Title: ENTPD3, Ectonucleoside triphosphate diphosphohydrolase 3, Homo sapiens

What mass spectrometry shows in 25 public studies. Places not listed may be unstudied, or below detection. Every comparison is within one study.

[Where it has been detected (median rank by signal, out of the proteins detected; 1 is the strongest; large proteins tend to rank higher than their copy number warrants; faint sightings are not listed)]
iPSC-derived podocytes | #1400 of 3400 (1 study)
pancreatic islets | #1800 of 5200 (2 studies, 1500 to 2200)
ovarian tumor | #2300 of 6400 (1 study)
frontal cortex | #2000 of 4100 (1 study)
white matter | #3000 of 6900 (1 study)
substantia nigra | #2800 of 5000 (2 studies, 2400 to 3200)
temporal cortex | #2800 of 4800 (2 studies, 2600 to 2900)
hippocampus | #2800 of 4500 (2 studies, 2500 to 3200)
prefrontal cortex | #4100 of 8500 (1 study)
exocrine pancreas | #4400 of 6700 (1 study)
lentoid bodies | #5100 of 8700 (1 study)

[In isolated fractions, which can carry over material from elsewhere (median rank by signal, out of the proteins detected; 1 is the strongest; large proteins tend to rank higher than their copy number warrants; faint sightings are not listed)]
N/TERT keratinocytes, cell surface | #140 of 2800 (1 study)
neuroblastoma xenograft, plasma membrane | #830 of 4400 (1 study)

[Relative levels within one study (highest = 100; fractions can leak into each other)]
fractions of MDA-MB-231 cells: motile vesicles 100, large extracellular vesicles 63, small extracellular vesicles 21, blebbisomes 17

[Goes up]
extracellular vesicles isolated from human amniotic fluid; term vs second trimester gestation: 3.8x (n=6)
cultured human cells; STM METTL3 inhibitor vs DMSO: 2.3x (n=4)
human LNCaP cells; compound T (48 h) vs DMSO: 1.8x (n=3)
human MDA-MB-231 breast cancer cells; palbociclib (7 days) vs DMSO, in serum-containing medium: 2.8x (n=2)
human MDA-MB-231 breast cancer cells; palbociclib (7 days) vs DMSO, serum-free medium for the last 24 h: 2.5x (n=3)

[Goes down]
primary normal human bronchial epithelial cells (NHBE) grown in culture; DZNep vs vehicle, SARS-CoV-2 infected: 1.6x (n=6)
cultured human cells; FBL knockdown vs scrambled control, 48 h: 1.6x (n=3)
cultured human cells; FBL knockdown vs scrambled control, 96 h: 1.7x (n=3)
early-stage non-small cell lung cancer tumours; large cell carcinoma vs adenocarcinoma: 1.3x (n=22)

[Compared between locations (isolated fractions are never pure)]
extracellular vesicles isolated by density gradient from postmortem brain tissue of individuals with Alzheimer's disease; density fraction 4 (endo-lysosomal-enriched EVs) vs fraction 1 (plasma membrane-enriched EVs): 1.7x lower (n=8)
extracellular vesicles isolated by density gradient from postmortem brain tissue of individuals with Alzheimer's disease; density fraction 8 vs fraction 1: 2.7x lower (n=5)
extracellular vesicles from human MDA-MB-231 breast cancer cells; MoVes vs small EVs: 4.9x higher (n=3)
Homo sapiens; islets vs exocrine tissue, non-pregnant: 4.8x higher (n=6)